== Hars2, histidine--tRNA ligase in Rattus norvegicus ==

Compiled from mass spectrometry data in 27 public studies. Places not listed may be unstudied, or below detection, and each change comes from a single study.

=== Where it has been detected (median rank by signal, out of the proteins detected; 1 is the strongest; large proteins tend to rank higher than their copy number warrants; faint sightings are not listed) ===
heart — no. 1300 of 5400 (4 studies, 930 to 2800)
primitive heart tube — no. 1600 of 7100 (1 study)
left ventricle — no. 1500 of 5400 (1 study)
right ventricle — no. 1600 of 5300 (1 study)
nucleus accumbens — no. 1500 of 4600 (1 study)
heart left ventricle — no. 1300 of 3300 (4 studies, 750 to 1800)
left atrium — no. 1700 of 5600 (1 study)
prostate — no. 1400 of 3900 (1 study)
right atrium — no. 1700 of 5700 (1 study)
neurointermediate lobe of pituitary — no. 2100 of 7800 (1 study)
heart primordium — no. 2000 of 7200 (1 study)
Sertoli cells — no. 1600 of 4400 (1 study)
spermatocytes — no. 1800 of 4300 (1 study)
frontal cortex — no. 2500 of 6700 (1 study)
RCS cells — no. 1800 of 3400 (1 study)
cardiomyocytes — no. 2300 of 4700 (2 studies, 1800 to 2800)
kidney — no. 3100 of 7600 (2 studies, 2500 to 3800)
liver — no. 2600 of 5300 (2 studies, 2100 to 3100)
brain — no. 3000 of 6100 (2 studies, 2000 to 4000)
spermatids — no. 2500 of 4200 (1 study)
medial prefrontal cortex — no. 2700 of 4500 (1 study)
cerebral cortex — no. 2600 of 3900 (1 study)
INS-1 cells — no. 3100 of 5000 (1 study)
cultured neuronal cells — no. 3600 of 6300 (1 study)
hippocampus — no. 3300 of 4800 (3 studies, 2300 to 3600)
NR8383 cells — no. 4100 of 6000 (1 study)